# Isoform of F1NAU7, Uncharacterized protein (TNRC6A) in Gallus gallus [A0A1D5P5G9]

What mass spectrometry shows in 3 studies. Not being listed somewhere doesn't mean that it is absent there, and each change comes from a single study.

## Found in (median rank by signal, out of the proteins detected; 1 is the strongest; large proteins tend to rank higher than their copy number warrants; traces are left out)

DT40 cells [no. 4300 of 6100 (1 study)]

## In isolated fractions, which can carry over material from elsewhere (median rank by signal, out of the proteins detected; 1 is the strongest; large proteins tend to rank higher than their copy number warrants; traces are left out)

DT40 cells, chromatin [no. 790 of 3800 (1 study)]

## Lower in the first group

day 6 vs day 1 of chondrogenic culture — chondrogenic micromass cultures from chicken embryonic limb bud chondroprogenitor cells — 2.2-fold (n=3)